Title: Macaca mulatta MYL6B Myosin light chain 6B

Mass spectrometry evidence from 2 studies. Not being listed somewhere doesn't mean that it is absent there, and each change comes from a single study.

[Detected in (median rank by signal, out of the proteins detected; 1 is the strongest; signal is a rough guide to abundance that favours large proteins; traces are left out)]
- skeletal muscle	#380 of 2000 (1 study)
- facial skin	#970 of 3400 (1 study)
- femoral vein	#1000 of 3300 (1 study)
- supramarginal gyrus	#1700 of 6200 (1 study)
- superior temporal gyrus	#1800 of 6000 (1 study)
- skin of back	#2000 of 5300 (1 study)
- uterus	#2100 of 4800 (1 study)
- frontal pole	#2400 of 6000 (1 study)
- heart	#1900 of 3300 (1 study)
- hypothalamus	#3000 of 6100 (1 study)
- carotid artery	#3000 of 4500 (1 study)
- ovary	#3000 of 4400 (1 study)
- pituitary gland	#4700 of 7200 (1 study)

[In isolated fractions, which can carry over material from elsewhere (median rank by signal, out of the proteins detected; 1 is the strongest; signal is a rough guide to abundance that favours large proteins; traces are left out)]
- prefrontal cortex, heat-stable fraction	#200 of 1200 (1 study)